Title: Co-chaperonin GroES (groES), Bacteroides thetaiotaomicron [Q8A6P7]

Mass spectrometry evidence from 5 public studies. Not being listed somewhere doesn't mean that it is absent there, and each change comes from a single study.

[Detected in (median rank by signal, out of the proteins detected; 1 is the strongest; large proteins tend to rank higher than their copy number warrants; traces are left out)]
- cultured cells (Bacteroides thetaiotaomicron with Agathobacter rectalis)	#7 of 2000 (1 study)
- cultured cells	#39 of 1900 (4 studies, 8 to 68)

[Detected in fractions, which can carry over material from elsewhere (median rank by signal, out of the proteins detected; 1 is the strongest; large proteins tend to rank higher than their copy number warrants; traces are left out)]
- cultured cells, membranes	#560 of 3200 (1 study)

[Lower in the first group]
- egg-white protein vs glucose as sole carbon source [Bacteroides thetaiotaomicron VPI-5482 cultures in minimal medium]: 2.3x (n=3)
- mucin vs glucose as sole carbon source [Bacteroides thetaiotaomicron VPI-5482 cultures in minimal medium]: 1.7x (n=3)
- soy protein vs glucose as sole carbon source [Bacteroides thetaiotaomicron VPI-5482 cultures in minimal medium]: 2.1x (n=3)
- yeast protein vs glucose as sole carbon source [Bacteroides thetaiotaomicron VPI-5482 cultures in minimal medium]: 2.3x (n=3)
- rokA deletion in ppGpp0 background vs ppGpp0 alone [whole cells of Bacteroides thetaiotaomicron VPI-5482]: 2.4x (n=6)